# wcd (U3 small nucleolar RNA-associated protein 18 homolog), Drosophila melanogaster

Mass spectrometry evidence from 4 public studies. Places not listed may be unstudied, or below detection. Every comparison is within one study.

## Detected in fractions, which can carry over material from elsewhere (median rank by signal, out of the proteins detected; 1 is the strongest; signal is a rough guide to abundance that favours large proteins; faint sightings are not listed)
- Kc167 cells, nucleus [no. 740 of 3600 (1 study)]
- L2-4 cells, final pellet [no. 720 of 3300 (1 study)]

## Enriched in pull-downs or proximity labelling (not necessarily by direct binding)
- UV crosslinked vs non-crosslinked, in oligo-dT polyA+ RNA pull-downs from Drosophila S2 cells: 2.9-fold (n=3)
- formaldehyde crosslinked vs non-crosslinked, in oligo-dT polyA+ RNA pull-downs from Drosophila S2 cells: 8.7-fold (n=3)
- dSTING-MiniTurbo pull-down vs EGFP control, in streptavidin pull-downs of biotinylated proteins from Drosophila S2 cells: 3-fold (n=6)